THBS4 (Thrombospondin 4) in Felis catus

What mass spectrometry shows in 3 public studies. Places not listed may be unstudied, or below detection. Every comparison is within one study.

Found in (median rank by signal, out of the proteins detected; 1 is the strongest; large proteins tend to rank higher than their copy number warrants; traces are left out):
• blood serum: #300 of 1600 (1 study)
• skeletal muscle: #890 of 2100 (1 study)
• oocytes: #1400 of 3200 (1 study)